**Pseudomonas aeruginosa Phospholipid/glycerol acyltransferase domain-containing protein (PA0834)**

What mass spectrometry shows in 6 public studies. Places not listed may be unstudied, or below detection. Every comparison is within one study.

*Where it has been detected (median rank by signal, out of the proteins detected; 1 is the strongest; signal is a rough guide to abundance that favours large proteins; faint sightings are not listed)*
- cultured cells (Pseudomonas aeruginosa with Pseudomonas phage WCHPA-P1) — #1000 of 3400 (1 study)
- cultured cells — #1600 of 2900 (4 studies, 1300 to 2800)
- cultured cells (Pseudomonas aeruginosa with Pseudomonas phage phiKZ) — #1700 of 3000 (2 studies, 1500 to 1800)
- intracellular in epithelial cells (Pseudomonas aeruginosa with Homo sapiens) — #2800 of 4200 (1 study)